## trx-2 – Probable thioredoxin-2, Caenorhabditis elegans [Q17424]

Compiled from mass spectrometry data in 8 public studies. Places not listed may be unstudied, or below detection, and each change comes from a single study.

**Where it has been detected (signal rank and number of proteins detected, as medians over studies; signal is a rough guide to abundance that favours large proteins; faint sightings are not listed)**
- whole organism: #1800 of 4100 (2 studies, 1400 to 2100)
- intestine: #1400 of 2100 (1 study)
- whole animal: #2000 of 4300 (1 study)
- gonad: #1700 of 2500 (1 study)
- whole body: #2500 of 5100 (4 studies, 760 to 3100)

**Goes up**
- daf-2(e1370) vs wild type, both at day 15 of adulthood [whole adult C. elegans worms]: quantified only in daf-2 day 15 (n=4)

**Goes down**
- day 5 vs day 1 of adulthood, wild type [whole adult C. elegans worms]: 1.9× (n=4)
- day 15 vs day 1 of adulthood, wild type [whole adult C. elegans worms]: quantified only in WT day 1 (n=4)